== Helicobacter pylori soluble proteins: acidic pH 5 versus neutral pH 7 culture ==

Helicobacter pylori was grown in vitro at pH 5 or at pH 7. A soluble fraction holding cytoplasmic and periplasmic proteins was then prepared by sonication and ultracentrifugation. The bacterium senses pH in part through the ArsRS two-component system: the sensor kinase ArsS phosphorylates the response regulator ArsR, which then controls genes for acid acclimation, oxidative stress and outer membrane proteins.

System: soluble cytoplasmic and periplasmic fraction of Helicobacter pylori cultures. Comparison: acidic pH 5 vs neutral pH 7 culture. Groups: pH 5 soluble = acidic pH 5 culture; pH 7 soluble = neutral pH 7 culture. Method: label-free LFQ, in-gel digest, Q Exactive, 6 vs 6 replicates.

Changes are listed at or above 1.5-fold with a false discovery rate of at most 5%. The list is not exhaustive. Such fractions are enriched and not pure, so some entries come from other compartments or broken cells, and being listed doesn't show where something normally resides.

Of 707 proteins tested, 1 was higher and 5 lower in “pH 5 soluble” than in “pH 7 soluble”.

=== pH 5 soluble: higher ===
id	protein	factor	consistent replicates
HP1238	aliphatic amidase (aimE) {Helicobacter pylori 26695}	11x	6/6

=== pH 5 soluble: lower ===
id	protein	factor	consistent replicates
HP0025	outer membrane protein (omp2) {Helicobacter pylori 26695}	41x	6/6
HP1177	outer membrane protein (omp27) {Helicobacter pylori 26695}	16x	4/4
HP0097	hypothetical protein {Helicobacter pylori 26695}	11x	4/4
HP1399	arginase (rocF) {Helicobacter pylori 26695}	5.7x	6/6

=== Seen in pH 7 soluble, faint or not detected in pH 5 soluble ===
id	description	replicates detected
HP1527	hypothetical protein {Helicobacter pylori 26695}	6/6

The aliphatic amidase AmiE is higher at pH 5. It releases ammonia from amides, which helps the bacterium buffer acid. Two outer membrane proteins (Omp2 and Omp27) and arginase (RocF) are lower at pH 5.